Sltm, SAFB-like transcription modulator, Rattus norvegicus

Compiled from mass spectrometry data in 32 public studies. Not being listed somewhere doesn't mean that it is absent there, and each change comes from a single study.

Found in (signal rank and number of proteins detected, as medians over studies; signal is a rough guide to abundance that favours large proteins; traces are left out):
R28 cells | #230 of 4200 (1 study)
atrial cardiomyocytes | #1200 of 4400 (1 study)
neurointermediate lobe of pituitary | #1600 of 7400 (2 studies)
INS-1 cells | #1300 of 5000 (1 study)
heart primordium | #1600 of 7200 (1 study)
NR8383 cells | #1600 of 6000 (1 study)
primitive heart tube | #1900 of 7100 (1 study)
skeletal muscle | #1400 of 3400 (1 study)
spermatids | #1600 of 4200 (1 study)
heart | #2100 of 6400 (3 studies, 2000 to 3200)
submandibular gland | #1800 of 4700 (1 study)
spermatocytes | #1800 of 4300 (1 study)
cortical neurons | #2000 of 4700 (1 study)
bone marrow mesenchymal stromal cells | #2500 of 7300 (1 study)
INS-1E cells | #3200 of 10000 (1 study)
hippocampus | #2800 of 6800 (4 studies, 1900 to 4200)
oligodendrocyte precursor cells | #2000 of 3400 (1 study)
thymus | #2100 of 3800 (1 study)
kidney tubules | #3000 of 5900 (1 study)
kidney | #3200 of 6500 (2 studies, 2300 to 4100)
Sertoli cells | #2700 of 4400 (1 study)
lung | #3600 of 7600 (2 studies, 2100 to 5000)
frontal cortex | #3500 of 6700 (1 study)
prostate | #2600 of 3900 (1 study)
glomerulus | #3600 of 6200 (1 study)
spinal cord | #4200 of 6900 (2 studies, 4000 to 4400)

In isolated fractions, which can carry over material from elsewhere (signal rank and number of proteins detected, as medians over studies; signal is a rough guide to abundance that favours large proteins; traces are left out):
INS-1E cells, nucleus | #940 of 9300 (1 study)
INS-1E cells, membranes | #2400 of 9300 (1 study)

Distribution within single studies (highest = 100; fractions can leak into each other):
testis 100, skeletal muscle 82, lung 47, kidney 46
fractions of INS-1E cells: nucleus 100, membranes 21, whole 15, cytoplasm 3

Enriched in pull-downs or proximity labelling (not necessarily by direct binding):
UV crosslinked vs non-crosslinked, phenylephrine-treated cells, in RNA-interactome-capture pull-downs from cultured neonatal rat cardiomyocytes: 3.1-fold (n=2)
Lys63-ubiquitin pull-down vs control pull-down, in pull-downs from primary rat cortical neuron cultures: 7.7-fold (n=3)

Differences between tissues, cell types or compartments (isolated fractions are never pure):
cytoplasm vs total lysate, in Rattus norvegicus INS-1E cells: 7.6-fold lower (n=3)
nucleus vs total lysate, in Rattus norvegicus INS-1E cells: 6.4-fold higher (n=3)
leg muscle vs kidney, in Rattus norvegicus: 1.9-fold higher (n=4)
testis vs kidney, in Rattus norvegicus: 2.3-fold higher (n=4)

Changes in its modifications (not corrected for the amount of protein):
S1002 phosphorylation (A0A0G2K904): hyperosmotic stress vs untreated, in differentiated rat L6 myotubes: 2.8-fold lower (n=3)
S1020 phosphorylation (A0A0G2K904): DNP vs untreated, in differentiated rat L6 myotubes: 2.2-fold lower (n=4)
S376 phosphorylation (A0A0G2K904): DNP vs untreated, in differentiated rat L6 myotubes: 2.1-fold higher (n=4)
S376 phosphorylation (A0A0G2K904): hyperosmotic stress vs untreated, in differentiated rat L6 myotubes: 2.4-fold lower (n=3)
S554 phosphorylation (A0A0G2K904): hyperosmotic stress vs untreated, in differentiated rat L6 myotubes: 2.2-fold lower (n=3)
S909 phosphorylation (A0A0G2K904): hyperosmotic stress vs untreated, in differentiated rat L6 myotubes: 3.7-fold lower (n=3)